Acylcarnitines after IDH1 knockdown in human glioma neurospheres

IDH1 is the cytosolic and peroxisomal isocitrate dehydrogenase that converts isocitrate to alpha-ketoglutarate while producing NADPH, which supports fatty acid synthesis and antioxidant defence. It is overexpressed in gliomas, and lowering it makes glioma cells more sensitive to therapy-induced death. Human glioma neurospheres with IDH1 knocked down were compared with neurospheres without knockdown, and carnitine and acylcarnitines were measured by targeted LC-MS/MS.

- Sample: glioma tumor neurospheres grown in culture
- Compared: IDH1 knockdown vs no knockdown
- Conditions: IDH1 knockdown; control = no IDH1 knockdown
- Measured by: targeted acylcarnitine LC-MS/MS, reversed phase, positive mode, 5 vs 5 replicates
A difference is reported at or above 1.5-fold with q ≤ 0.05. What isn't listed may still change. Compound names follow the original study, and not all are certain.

Of 28 compounds compared, 9 were higher and none lower in “IDH1 knockdown” than in “control”.

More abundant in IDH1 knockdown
- CAR 18:0: 4-fold, 5/5 agree
- CAR 2:0: 3.7-fold, 5/5 agree
- CAR 20:1: 3.2-fold, 5/5 agree
- CAR 6:0: 3.1-fold, 4/5 agree
- CAR 20:3: 3-fold, 5/5 agree
- CAR 18:2: 2.7-fold, 5/5 agree
- CAR 16:1: 2.1-fold, 5/5 agree
- CAR 4:0: 1.8-fold, 5/5 agree
- CAR 14:0;OH: 1.7-fold, 5/5 agree

Every acylcarnitine that changed went up with knockdown, including acetylcarnitine and long-chain species such as stearoyl- and icosenoylcarnitine, which points to a shift in acyl-CoA handling and mitochondrial fatty acid traffic. How the knockdown was made and what the control cells received is not described, so off-target or line-specific effects cannot be ruled out.